**Proteins in a sheared surface-appendage (hook-rich) CsCl gradient fraction from Litorilinea aerophila [1-226 of 904]**

Litorilinea aerophila is a thermophilic, filamentous bacterium of the phylum Chloroflexota that carries an archaellum acquired from Archaea, as well as Tad-like pili and grappling hook-like surface structures. Cells grown in marine broth at 55 °C had their surface appendages sheared off by repeated passage through needles. The sheared material was pelleted by ultracentrifugation and separated on a CsCl density gradient, and fractions rich in hooks, as judged by negative-stain electron microscopy, were analysed. The hooks are attributed to a very large DUF11 domain-containing protein, GhlA.

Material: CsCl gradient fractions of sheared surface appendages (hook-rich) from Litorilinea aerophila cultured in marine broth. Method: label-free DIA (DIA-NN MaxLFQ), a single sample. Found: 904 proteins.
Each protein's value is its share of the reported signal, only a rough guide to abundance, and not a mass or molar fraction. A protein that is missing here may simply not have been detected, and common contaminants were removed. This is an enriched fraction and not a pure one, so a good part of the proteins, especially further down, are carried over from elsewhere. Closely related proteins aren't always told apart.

| rank | symbol | description | amount (ppm) |
| --- | --- | --- | --- |
| 1 | FKZ61_15795 | CARDB domain-containing protein | 97000 |
| 2 | FKZ61_11865 | S8 family serine peptidase | 86000 |
| 3 | FKZ61_14790 | Flagellin | 38000 |
| 4 | katG | Catalase-peroxidase | 38000 |
| 5 | FKZ61_06395 | Peptidase | 28000 |
| 6 | FKZ61_13920 | Gfo/Idh/MocA family oxidoreductase | 24000 |
| 7 | FKZ61_15560 | PIG-L family deacetylase | 23000 |
| 8 | FKZ61_23060 | DUF5666 domain-containing protein | 23000 |
| 9 | fucI | L-fucose isomerase | 19000 |
| 10 | FKZ61_05105 | Alpha-2-macroglobulin | 17000 |
| 11 | FKZ61_00385 | Ornithine carbamoyltransferase | 15000 |
| 12 | FKZ61_11415 | Gfo/Idh/MocA family oxidoreductase | 15000 |
| 13 | FKZ61_09340 | Gfo/Idh/MocA family oxidoreductase | 12000 |
| 14 | glnA | Glutamine synthetase | 10000 |
| 15 | FKZ61_16315 | PKD/Chitinase domain-containing protein | 9300 |
| 16 | FKZ61_04240 | VWA domain-containing protein | 8400 |
| 17 | tuf | Elongation factor Tu | 7900 |
| 18 | FKZ61_16285 | ABC transporter substrate-binding protein | 7900 |
| 19 | FKZ61_17890 | Mandelate racemase/muconate lactonizing enzyme family protein | 7900 |
| 20 | FKZ61_23020 | ABC transporter substrate-binding protein | 7700 |
| 21 | FKZ61_05130 | Aldo/keto reductase | 6900 |
| 22 | dps | DNA starvation/stationary phase protection protein Dps | 6600 |
| 23 | FKZ61_19935 | Metal ABC transporter ATP-binding protein | 6100 |
| 24 | atpD | ATP synthase subunit beta | 6000 |
| 25 | groL | Chaperonin GroEL | 6000 |
| 26 | FKZ61_18800 | Phosphofructokinase | 5900 |
| 27 | ribH | 6,7-dimethyl-8-ribityllumazine synthase | 5700 |
| 28 | FKZ61_15995 | Molybdopterin-dependent oxidoreductase | 5600 |
| 29 | FKZ61_18980 | Xanthine dehydrogenase family protein molybdopterin-binding subunit | 5400 |
| 30 | eno | Enolase | 5400 |
| 31 | FKZ61_20135 | S8 family serine peptidase | 5300 |
| 32 | FKZ61_09480 | S8 family serine peptidase | 4600 |
| 33 | FKZ61_14180 | ABC transporter substrate-binding protein | 4600 |
| 34 | FKZ61_09665 | ABC transporter substrate-binding protein | 4500 |
| 35 | FKZ61_17815 | Mandelate racemase/muconate lactonizing enzyme family protein | 4500 |
| 36 | FKZ61_16335 | Amylosucrase | 4300 |
| 37 | FKZ61_13715 | DUF11 domain-containing protein | 4200 |
| 38 | FKZ61_15715 | endopeptidase La | 4000 |
| 39 | secD | Protein translocase subunit SecD | 4000 |
| 40 | FKZ61_13675 | Cytochrome bc complex cytochrome b subunit | 4000 |
| 41 | FKZ61_09420 | Acyl-CoA dehydrogenase | 4000 |
| 42 | ssb | Single-stranded DNA-binding protein | 3900 |
| 43 | FKZ61_09515 | Extracellular solute-binding protein | 3900 |
| 44 | FKZ61_04225 | Alpha-2-macroglobulin | 3700 |
| 45 | FKZ61_20575 | glucarate dehydratase | 3700 |
| 46 | FKZ61_02980 | succinate dehydrogenase | 3500 |
| 47 | atpA | ATP synthase subunit alpha | 3500 |
| 48 | FKZ61_06910 | Polyamine ABC transporter substrate-binding protein | 3500 |
| 49 | FKZ61_05685 | Peptide ABC transporter substrate-binding protein | 3400 |
| 50 | FKZ61_07985 | DUF4870 domain-containing protein | 3300 |
| 51 | FKZ61_18155 | ABC transporter substrate-binding protein | 3200 |
| 52 | FKZ61_20140 | Beta-galactosidase | 3100 |
| 53 | FKZ61_08020 | Superoxide dismutase | 3000 |
| 54 | FKZ61_18715 | S8 family serine peptidase | 3000 |
| 55 | FKZ61_12895 | DUF2961 domain-containing protein | 2800 |
| 56 | FKZ61_13390 | Slipin family protein | 2700 |
| 57 | FKZ61_03760 | Starvation-sensing protein RspA | 2400 |
| 58 | ilvE | Branched-chain-amino-acid aminotransferase | 2400 |
| 59 | secF | Protein-export membrane protein SecF | 2400 |
| 60 | FKZ61_01005 | ABC transporter substrate-binding protein | 2300 |
| 61 | cas7c | Type I-C CRISPR-associated protein Cas7/Csd2 | 2300 |
| 62 | gcvP | Glycine dehydrogenase (decarboxylating) | 2300 |
| 63 | FKZ61_09015 | Helix-turn-helix domain-containing protein | 2200 |
| 64 | FKZ61_22115 | Alpha-ketoacid dehydrogenase subunit beta | 2200 |
| 65 | FKZ61_20625 | alpha-L-rhamnosidase | 2200 |
| 66 | FKZ61_21235 | Insulinase family protein | 2100 |
| 67 | FKZ61_19600 | NADH-quinone oxidoreductase subunit L | 2100 |
| 68 | FKZ61_20020 | Gfo/Idh/MocA family oxidoreductase | 2100 |
| 69 | FKZ61_17850 | Extracellular solute-binding protein | 2100 |
| 70 | FKZ61_22995 | DUF541 domain-containing protein | 2100 |
| 71 | FKZ61_09185 | (S)-3-amino-2-methylpropionate transaminase | 2000 |
| 72 | atpG | ATP synthase gamma chain | 2000 |
| 73 | FKZ61_13585 | DUF1800 domain-containing protein | 1900 |
| 74 | FKZ61_06820 | Uncharacterized protein | 1900 |
| 75 | coxB | Cytochrome c oxidase subunit 2 | 1900 |
| 76 | FKZ61_08920 | CARDB domain-containing protein | 1900 |
| 77 | FKZ61_17245 | ABC transporter substrate-binding protein | 1900 |
| 78 | FKZ61_02835 | YccF domain-containing protein | 1900 |
| 79 | FKZ61_20390 | ABC transporter substrate-binding protein | 1800 |
| 80 | odhB | Dihydrolipoyllysine-residue succinyltransferase component of 2-oxoglutarate dehydrogenase complex | 1800 |
| 81 | FKZ61_02750 | Uncharacterized protein | 1800 |
| 82 | FKZ61_19930 | Metal ABC transporter permease | 1800 |
| 83 | FKZ61_14165 | Xanthine dehydrogenase family protein subunit M | 1800 |
| 84 | FKZ61_20050 | HlyD family efflux transporter periplasmic adaptor subunit | 1700 |
| 85 | rpoA | DNA-directed RNA polymerase subunit alpha | 1700 |
| 86 | pepA | Probable cytosol aminopeptidase | 1700 |
| 87 | FKZ61_19320 | DNRLRE domain-containing protein | 1700 |
| 88 | FKZ61_00510 | Extracellular solute-binding protein | 1700 |
| 89 | FKZ61_03690 | Gfo/Idh/MocA family oxidoreductase | 1700 |
| 90 | pdxS | Pyridoxal 5'-phosphate synthase subunit PdxS | 1500 |
| 91 | hppA | Putative K(+)-stimulated pyrophosphate-energized sodium pump | 1500 |
| 92 | FKZ61_03665 | Enolase | 1500 |
| 93 | rpsC | Small ribosomal subunit protein uS3 | 1500 |
| 94 | FKZ61_01205 | Rhamnulokinase | 1500 |
| 95 | FKZ61_20645 | Sugar ABC transporter substrate-binding protein | 1500 |
| 96 | FKZ61_15605 | Peptide ABC transporter substrate-binding protein | 1500 |
| 97 | ppk1 | Polyphosphate kinase | 1500 |
| 98 | FKZ61_11385 | Uncharacterized protein | 1500 |
| 99 | iolD | 3D-(3,5/4)-trihydroxycyclohexane-1,2-dione acylhydrolase (Decyclizing) | 1500 |
| 100 | FKZ61_23400 | DUF11 domain-containing protein | 1400 |
| 101 | nadE | Glutamine-dependent NAD(+) synthetase | 1400 |
| 102 | FKZ61_20550 | Aldehyde dehydrogenase family protein | 1400 |
| 103 | FKZ61_02985 | succinate dehydrogenase | 1400 |
| 104 | FKZ61_20200 | Aldo/keto reductase | 1400 |
| 105 | FKZ61_15445 | DevR family CRISPR-associated autoregulator | 1400 |
| 106 | FKZ61_14915 | PH domain-containing protein | 1300 |
| 107 | FKZ61_02680 | Sugar phosphate isomerase/epimerase | 1300 |
| 108 | FKZ61_01275 | ABC transporter ATP-binding protein | 1300 |
| 109 | FKZ61_18540 | ABC transporter substrate-binding protein | 1300 |
| 110 | FKZ61_15140 | Extracellular solute-binding protein | 1300 |
| 111 | FKZ61_22135 | LysM peptidoglycan-binding domain-containing protein | 1300 |
| 112 | FKZ61_12945 | Gfo/Idh/MocA family oxidoreductase | 1300 |
| 113 | FKZ61_17745 | Peptidase M19 | 1300 |
| 114 | FKZ61_16820 | non-reducing end alpha-L-arabinofuranosidase | 1300 |
| 115 | FKZ61_14260 | ATP-binding protein | 1200 |
| 116 | FKZ61_04530 | Amidohydrolase | 1200 |
| 117 | FKZ61_13670 | Rieske 2Fe-2S domain-containing protein | 1200 |
| 118 | gap | Glyceraldehyde-3-phosphate dehydrogenase | 1200 |
| 119 | FKZ61_10150 | Extracellular solute-binding protein | 1200 |
| 120 | nuoL | NADH-ubiquinone oxidoreductase chain 5 | 1200 |
| 121 | FKZ61_16360 | LysM peptidoglycan-binding domain-containing protein | 1200 |
| 122 | FKZ61_06545 | Carboxypeptidase regulatory-like domain-containing protein | 1200 |
| 123 | FKZ61_17910 | Sulfatase-like hydrolase/transferase | 1200 |
| 124 | FKZ61_08880 | BMP family ABC transporter substrate-binding protein | 1200 |
| 125 | FKZ61_12130 | ABC transporter substrate-binding protein | 1200 |
| 126 | FKZ61_11380 | alpha-L-fucosidase | 1100 |
| 127 | FKZ61_00720 | Alpha/beta fold hydrolase | 1100 |
| 128 | FKZ61_22600 | SD-repeat containing protein B domain-containing protein | 1100 |
| 129 | FKZ61_06605 | ABC transporter substrate-binding protein | 1100 |
| 130 | rpoC | DNA-directed RNA polymerase subunit beta' | 1100 |
| 131 | atpB | ATP synthase subunit a | 1100 |
| 132 | FKZ61_11935 | Indolepyruvate ferredoxin oxidoreductase family protein | 1100 |
| 133 | FKZ61_06175 | CARDB domain-containing protein | 1100 |
| 134 | FKZ61_23015 | S49 family peptidase | 1100 |
| 135 | rplT | Large ribosomal subunit protein bL20 | 1100 |
| 136 | FKZ61_18130 | YIP1 family protein | 1100 |
| 137 | FKZ61_22465 | Glycosyltransferase family 1 protein | 1100 |
| 138 | FKZ61_22120 | Dihydrolipoamide acetyltransferase component of pyruvate dehydrogenase complex | 1100 |
| 139 | FKZ61_10670 | Penicillin acylase family protein | 1100 |
| 140 | fusA | Elongation factor G | 1000 |
| 141 | FKZ61_03005 | Uncharacterized protein | 1000 |
| 142 | FKZ61_04675 | Amino acid ABC transporter permease | 1000 |
| 143 | rbsB | Ribose ABC transporter substrate-binding protein RbsB | 1000 |
| 144 | FKZ61_13580 | DUF1501 domain-containing protein | 1000 |
| 145 | FKZ61_20025 | Trehalose utilization protein ThuA | 1000 |
| 146 | FKZ61_14820 | TIGR00266 family protein | 990 |
| 147 | gndA | 6-phosphogluconate dehydrogenase, decarboxylating | 990 |
| 148 | FKZ61_02885 | PspA/IM30 family protein | 990 |
| 149 | FKZ61_15800 | Sporulation stage II protein D amidase enhancer LytB N-terminal domain-containing protein | 990 |
| 150 | FKZ61_15990 | Xanthine dehydrogenase family protein subunit M | 970 |
| 151 | FKZ61_00070 | DUF7282 domain-containing protein | 970 |
| 152 | FKZ61_13045 | Trypsin-like serine protease | 970 |
| 153 | FKZ61_01900 | acetyl-CoA C-acyltransferase | 970 |
| 154 | FKZ61_11275 | beta-galactosidase | 960 |
| 155 | FKZ61_21240 | NADP-dependent malic enzyme | 960 |
| 156 | FKZ61_04910 | LysM peptidoglycan-binding domain-containing protein | 960 |
| 157 | FKZ61_00835 | Molybdopterin-dependent oxidoreductase | 950 |
| 158 | FKZ61_03335 | OsmC family protein | 940 |
| 159 | FKZ61_06970 | S9 family peptidase | 940 |
| 160 | FKZ61_03230 | Citrate synthase | 930 |
| 161 | FKZ61_01460 | O-succinylhomoserine sulfhydrylase | 920 |
| 162 | FKZ61_21850 | DUF4013 domain-containing protein | 910 |
| 163 | FKZ61_05770 | Glutamate dehydrogenase | 900 |
| 164 | FKZ61_02975 | Succinate dehydrogenase cytochrome b subunit | 900 |
| 165 | FKZ61_15325 | Uncharacterized protein | 900 |
| 166 | FKZ61_02445 | Uncharacterized protein | 900 |
| 167 | dgoD | Galactonate dehydratase | 900 |
| 168 | FKZ61_08075 | Solute-binding protein family 5 domain-containing protein | 900 |
| 169 | FKZ61_08915 | Lyase | 880 |
| 170 | FKZ61_16780 | Sulfatase-like hydrolase/transferase | 860 |
| 171 | FKZ61_01895 | 3-hydroxyacyl-CoA dehydrogenase/enoyl-CoA hydratase family protein | 850 |
| 172 | nuoC | Multifunctional fusion protein | 850 |
| 173 | FKZ61_12090 | Extracellular solute-binding protein | 840 |
| 174 | FKZ61_01165 | Autoinducer 2-binding protein LsrB | 830 |
| 175 | rpsM | Small ribosomal subunit protein uS13 | 830 |
| 176 | ppc | Phosphoenolpyruvate carboxylase | 820 |
| 177 | acs | Acetate--CoA ligase | 810 |
| 178 | FKZ61_13420 | Serine protein kinase | 810 |
| 179 | FKZ61_14980 | Pyridoxal-phosphate dependent enzyme | 810 |
| 180 | aroA | 3-phosphoshikimate 1-carboxyvinyltransferase | 810 |
| 181 | FKZ61_05135 | Inositol-3-phosphate synthase | 800 |
| 182 | FKZ61_18275 | Mandelate racemase/muconate lactonizing protein | 800 |
| 183 | nuoH | NADH-quinone oxidoreductase subunit H | 790 |
| 184 | FKZ61_15625 | ABC transporter ATP-binding protein | 790 |
| 185 | FKZ61_03500 | GerMN domain-containing protein | 790 |
| 186 | ngcE | Carbohydrate ABC transporter, N-acetylglucosamine/diacetylchitobiose-binding protein | 790 |
| 187 | FKZ61_21875 | Acyl-CoA carboxylase subunit beta | 780 |
| 188 | rpsR | Small ribosomal subunit protein bS18 | 780 |
| 189 | rhaI | L-rhamnose isomerase | 760 |
| 190 | FKZ61_04670 | Transporter substrate-binding domain-containing protein | 760 |
| 191 | FKZ61_22750 | ABC transporter substrate-binding protein | 760 |
| 192 | FKZ61_15315 | alpha-L-fucosidase | 760 |
| 193 | FKZ61_19765 | PspC domain-containing protein | 760 |
| 194 | cas7d | Type I-D CRISPR-associated protein Cas7/Csc2 | 750 |
| 195 | FKZ61_16055 | D-aminoacylase | 750 |
| 196 | FKZ61_13955 | ABC transporter permease | 740 |
| 197 | FKZ61_19380 | ThuA domain-containing protein | 730 |
| 198 | FKZ61_14665 | DNA double-strand break repair nuclease NurA | 730 |
| 199 | cas7e | Type I-E CRISPR-associated protein Cas7/Cse4/CasC | 720 |
| 200 | FKZ61_04200 | Cellobiose phosphorylase | 720 |
| 201 | rpoB | DNA-directed RNA polymerase subunit beta | 720 |
| 202 | FKZ61_09485 | Alpha-galactosidase NEW3 domain-containing protein | 720 |
| 203 | FKZ61_00480 | ABC transporter substrate-binding protein | 720 |
| 204 | FKZ61_11010 | Matrixin family metalloprotease | 720 |
| 205 | infB | Translation initiation factor IF-2 | 710 |
| 206 | FKZ61_13380 | Zinc metalloprotease | 710 |
| 207 | FKZ61_13450 | Aldo/keto reductase | 710 |
| 208 | FKZ61_18160 | Sugar ABC transporter permease | 710 |
| 209 | nuoG | NADH-quinone oxidoreductase | 700 |
| 210 | FKZ61_16270 | SDR family oxidoreductase | 700 |
| 211 | FKZ61_18795 | Aldolase | 690 |
| 212 | FKZ61_00010 | NERD domain-containing protein | 680 |
| 213 | FKZ61_18000 | Fibronectin type-III domain-containing protein | 680 |
| 214 | secY | Protein translocase subunit SecY | 680 |
| 215 | FKZ61_10025 | Mandelate racemase/muconate lactonizing enzyme family protein | 670 |
| 216 | FKZ61_22965 | Acyl-CoA dehydrogenase | 660 |
| 217 | FKZ61_21515 | carbonic anhydrase | 660 |
| 218 | FKZ61_12955 | Sulfatase-like hydrolase/transferase | 660 |
| 219 | FKZ61_03955 | Uncharacterized protein | 650 |
| 220 | FKZ61_08700 | Long-chain fatty acid--CoA ligase | 650 |
| 221 | FKZ61_19060 | Peptidase | 650 |
| 222 | FKZ61_09030 | DUF2207 domain-containing protein | 650 |
| 223 | FKZ61_05230 | SH3 domain-containing protein | 650 |
| 224 | FKZ61_08550 | (Fe-S)-binding protein | 650 |
| 225 | FKZ61_00205 | Glycosyltransferase family 2 protein | 640 |
| 226 | FKZ61_11930 | Acyl-CoA dehydrogenase | 640 |

This is an enriched but crude fraction. Besides secreted and surface-associated proteins such as a CARDB domain protein, S8 serine peptidases, alpha-2-macroglobulins and many ABC transporter substrate-binding proteins, it holds abundant cytoplasmic proteins (elongation factor Tu, GroEL, ATP synthase subunits, enolase), likely from lysed cells or membrane vesicles. A DUF11 domain-containing protein is detected well within the upper part of the list, and a protein annotated as flagellin, possibly the archaellum filament subunit, is among the most abundant.